26S proteasome non-ATPase regulatory subunit 9 (PSMD9), Sus scrofa

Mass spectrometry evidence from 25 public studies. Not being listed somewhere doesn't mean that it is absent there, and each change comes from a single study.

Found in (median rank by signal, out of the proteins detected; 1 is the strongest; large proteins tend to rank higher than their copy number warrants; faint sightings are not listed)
  skeletal muscle [no. 160 of 780 (1 study)]
  endometrium [no. 900 of 5100 (1 study)]
  fermented sausage (Sus scrofa with Lactococcus lactis) [no. 590 of 1900 (1 study)]
  lung [no. 760 of 2800 (2 studies, 490 to 1000)]
  pituitary gland [no. 1200 of 6400 (1 study)]
  pancreatic ductal organoids [no. 1400 of 8300 (1 study)]
  longissimus dorsi muscle [no. 1200 of 5100 (1 study)]
  lung [no. 1100 of 4200 (2 studies)]
  sperm [no. 700 of 1700 (1 study)]
  liver [no. 1300 of 5600 (1 study)]
  pancreas [no. 1400 of 6500 (2 studies, 1300 to 1600)]
  sperm [no. 750 of 1800 (1 study)]
  lung lower lobe [no. 1300 of 3200 (1 study)]
  lung upper lobe [no. 1300 of 2900 (1 study)]
  IPEC-J2 cells [no. 1100 of 2000 (1 study)]
  peripheral blood mononuclear cells [no. 1400 of 2800 (1 study)]
  IPEC-J2 cells (Sus scrofa with Salmonella enterica) [no. 1200 of 2100 (1 study)]
  heart left ventricle [no. 1500 of 3500 (1 study)]
  airway leukocytes [no. 1300 of 2400 (1 study)]
  heart [no. 1400 of 2400 (1 study)]
  skeletal muscle [no. 1600 of 3000 (1 study)]
  distal colon [no. 1800 of 3200 (1 study)]
  cerebral cortex [no. 2200 of 4600 (1 study)]
  caudate nucleus [no. 2400 of 5100 (1 study)]
  anterior pituitary cells [no. 3000 of 6400 (1 study)]
  proximal colon [no. 2200 of 3500 (1 study)]
  cecum [no. 2400 of 3500 (1 study)]
  granulosa cells [no. 2900 of 4300 (1 study)]

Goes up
  6 months vs 0 months old, small-body Lijiang pigs [longissimus dorsi muscle of small-body Lijiang pigs]: 1.6× (n=3)